**Arabidopsis thaliana CYP18-4, Peptidyl-prolyl cis-trans isomerase CYP18-4**

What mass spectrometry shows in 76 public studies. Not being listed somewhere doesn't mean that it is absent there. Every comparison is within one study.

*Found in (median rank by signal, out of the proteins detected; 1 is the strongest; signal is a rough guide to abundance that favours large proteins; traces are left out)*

- dry seed [#35 of 2800 (1 study)]
- cell suspension culture [#82 of 4800 (1 study)]
- root [#84 of 4800 (7 studies, 19 to 190)]
- cultured cells [#77 of 3500 (3 studies, 53 to 140)]
- whole plant [#100 of 4600 (5 studies, 42 to 310)]
- mature pollen [#150 of 3700 (1 study)]
- embryo [#120 of 1900 (1 study)]
- shoot [#270 of 4100 (6 studies, 110 to 680)]
- seed [#160 of 1400 (3 studies, 110 to 220)]
- seedling [#280 of 3800 (20 studies, middle half 100 to 360)]
- leaf epidermis (Arabidopsis thaliana with Fusarium graminearum) [#280 of 3600 (1 study)]
- leaf epidermis [#300 of 3700 (1 study)]
- rosette [#240 of 2500 (5 studies, 88 to 1000)]
- seedling (Arabidopsis thaliana with Actinacidiphila bryophytorum) [#270 of 2400 (1 study)]
- seedling (Arabidopsis thaliana with Actinacidiphila cocklensis) [#270 of 2400 (1 study)]
- leaf [#300 of 2300 (16 studies, middle half 200 to 410)]
- leaf trichomes [#260 of 940 (1 study)]

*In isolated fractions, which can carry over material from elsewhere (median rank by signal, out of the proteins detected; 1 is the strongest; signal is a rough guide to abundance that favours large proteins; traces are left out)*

- hypocotyl, cytosol [#28 of 2900 (1 study)]
- cell suspension culture, soluble fraction [#84 of 6000 (1 study)]
- leaf apoplast, apoplastic fluid (Arabidopsis thaliana with Albugo laibachii) [#150 of 2000 (1 study)]
- leaf apoplast, apoplastic fluid (Arabidopsis thaliana with Albugo candida) [#180 of 2000 (1 study)]
- leaf apoplast, apoplastic fluid [#190 of 1400 (2 studies, 170 to 210)]
- seed, polysomes [#410 of 5300 (1 study)]
- seed, monosomes [#530 of 6300 (1 study)]
- root, plasma membrane [#540 of 4800 (1 study)]
- cotyledon, soluble fraction [#400 of 1800 (1 study)]
- leaf, membranes [#600 of 2600 (1 study)]
- cultured cells, clathrin-coated vesicles [#850 of 3400 (1 study)]

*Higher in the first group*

- seeds of Arabidopsis thaliana accession Cvi-0; imbibed (48 h) vs after-ripened seeds, monosomal fraction: 2.9× (n=3)
- seeds of Arabidopsis thaliana accession Cvi-0 vs seeds of Arabidopsis thaliana accession Col-0; Cvi-0 vs Col-0, imbibed seeds, monosomal fraction: 2.9× (n=3)

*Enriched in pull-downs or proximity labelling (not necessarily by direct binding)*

- anti-GFP pull-downs from nuclear extracts of induced inflorescences of Arabidopsis thaliana pSPL:SPL-GFP pAP1:AP1-GR ap1 cal plants at 9 days after induction vs nuclear extracts of induced inflorescences of Arabidopsis thaliana pSPL:SPL-GFP pAP1:AP1-GR ap1 cal plants at 9 days after induction; SPL-GFP anti-GFP pull-down vs input: 13× (n=4)
- formaldehyde-crosslinked seedlings of Arabidopsis thaliana, snRNA pull-downs with biotinylated antisense oligonucleotides; U1 snRNA pull-down vs lacZ control oligonucleotide: quantified only in U1 snRNA (n=3)
- anti-GFP pull-downs from nucleus-enriched extracts of 10-day-old Arabidopsis thaliana seedlings; ACINUS-VENUS-TurboID pull-down vs YFP-TurboID control pull-down: quantified only in ACINUS bait (n=3)

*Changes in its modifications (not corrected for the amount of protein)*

- K141 ubiquitination (K-ε-GG) (Q42406): 10-day-old Arabidopsis thaliana seedlings; dexamethasone (10 µM, 6 h, VND7 induction) vs mock, in VND7-VP16-GR line: 2.1× lower (n=4)